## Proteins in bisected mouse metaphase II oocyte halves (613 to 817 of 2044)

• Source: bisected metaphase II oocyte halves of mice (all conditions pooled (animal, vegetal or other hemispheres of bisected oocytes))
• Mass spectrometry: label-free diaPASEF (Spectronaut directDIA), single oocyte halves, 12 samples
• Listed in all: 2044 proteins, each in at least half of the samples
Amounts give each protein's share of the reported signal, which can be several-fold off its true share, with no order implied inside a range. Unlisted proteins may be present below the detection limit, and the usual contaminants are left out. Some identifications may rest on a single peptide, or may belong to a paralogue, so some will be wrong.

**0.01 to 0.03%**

• Acadl
• Aco2
• Acot8
• Acsl1
• Actr1a
• Adprh
• Adsl
• Aip
• Aldh4a1
• Aldh6a1
• Ap1b1
• Ap2b1
• Apeh
• Apoo
• Arpc5l
• Atg5
• Atox1
• Atp5f1e
• Atp5me
• Atp5mk
• Atp6ap2
• Atp6v1e1
• Bcap31
• Bub3
• Calb1
• Calu
• Camk2g
• Cat
• Cavin1
• Cbr1
• Chchd6
• Chmp1b1/Chmp1b2
• Ciao1
• Cisd1
• Ckm
• Cks2
• Clic1
• Clybl
• Coasy
• Col1a2
• Copa
• Copg1
• Copg2
• Cox5a
• Cyb5a
• Dars1
• Dbi
• Ddx5
• Dlat
• Dnaja3
• Dnajb11
• Dnajc3
• Dynll1
• Echs1
• Eea1
• Eef2k
• Eif2s2
• Eif3a
• Eif3e
• Eif3j1/Eif3j2
• Elmod2
• Fam162a
• Fbp1
• Fbxw27
• Fbxw28
• Fip1l1
• Fscn1
• Gclm
• Gk
• Glmn
• Glrx5
• Gmds
• Gmps
• Gng12
• Gnpda2
• Gpx3
• Gys1
• H2ac21
• Hmgb1
• Hnrnpl
• Hspa1b/Hspa1a
• Hspb1
• Idh1
• Impdh2
• Isca1
• Ist1
• Itsn2
• Jpt2
• Jup
• Kdm2b
• Kpna7
• Krt18
• Lasp1
• Lcmt1
• Lgals3
• Lman1
• Lonp1
• Lpcat1
• Lrpap1
• Lrrc59
• Lta4h
• Lyplal1
• Map2k2
• Map2k4
• Mat2a
• Mettl7a2
• Micu2
• Mtch1
• Myl1
• Myl11
• Naxe
• Ncl
• Ndufa8
• Ngp
• Nlrp4b
• Nucb1
• Nudcd3
• Nup35
• Nup93
• Oat
• Oosp3
• Opa1
• Osbpl8
• Pa2g4
• Pafah1b1
• Pc
• Pcbd1
• Pex11b
• Pfdn4
• Pgls
• Pgm2l1
• Pgrmc1
• Plin3
• Psma6
• Psmd1
• Psmd11
• Psmd3
• Ptges3
• Ptgis
• Ptpn11
• Pycr3
• Pygm
• Rab3gap1
• Rab4a
• Rab5b
• Rab6a
• Rap1a
• Rbmxl1
• Rcn1
• Rdh11
• Reep5
• Rgn
• Rmdn3
• Rpl18a
• Rpl37a
• Rps17
• Rps21
• Rrm2b
• Rtn3
• Ruvbl2
• S100a8
• Samm50
• Scamp5
• Sdha
• Sec22b
• Serpinb1a
• Set
• Slc25a35
• Snd1
• Snx3
• Snx9
• Sod1
• Sparc
• Spcs2
• Srsf3
• Srsf6
• Ssr4
• Stat3
• Stbd1
• Stt3b
• Syncrip
• Tacc3
• Tcl1b2
• Tm9sf3
• Tm9sf4
• Tmed2
• Tpi1
• Tpmt
• Trim28
• Ttc9c
• Tubb4a
• Txnl1
• Uba2
• Ube2z
• Ubr4
• Uqcrc1
• Uso1
• Usp5
• Vbp1
• Vma12
• Vps26a
• Vps35
• Wdr5
• Xrcc5
• Zp2